4-hydroxyphenylpyruvate dioxygenase-like protein (Hpdl) in Rattus norvegicus

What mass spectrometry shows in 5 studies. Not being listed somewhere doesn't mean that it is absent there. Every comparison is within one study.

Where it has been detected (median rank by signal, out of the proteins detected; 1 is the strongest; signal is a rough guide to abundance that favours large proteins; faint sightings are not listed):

- atrial cardiomyocytes — no. 2200 of 4400 (1 study)
- cardiomyocytes — no. 3100 of 4700 (2 studies, 2700 to 3600)
- primitive heart tube — no. 4300 of 7100 (1 study)

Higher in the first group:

- bile acid diet (1% w/w, 10 days) vs control diet, in colonic epithelial cells isolated from male Wistar Munich rats: 1.4-fold (n=5)